## Serine/threonine-protein kinase plo1 (plo1), Schizosaccharomyces pombe [P50528]

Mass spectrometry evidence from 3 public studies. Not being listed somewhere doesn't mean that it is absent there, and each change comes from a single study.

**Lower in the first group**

* phosphate-free medium for 8 h vs before starvation, in Schizosaccharomyces pombe whole-cell lysates: 1.8x
* phosphate-free medium for 12 h vs before starvation, in Schizosaccharomyces pombe whole-cell lysates: 2.3x
* phosphate-free medium for 24 h vs before starvation, in Schizosaccharomyces pombe whole-cell lysates: 2.6x
* phosphate starvation for 12 h vs phosphate-replete medium, in culture medium of Schizosaccharomyces pombe cells grown in defined synthetic medium for 12 h: 2.5x (n=3)

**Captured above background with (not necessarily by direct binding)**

* Epe1-GFP pull-down vs untagged control, in anti-GFP pull-downs from Schizosaccharomyces pombe cells: quantified only in Epe1-GFP (n=3)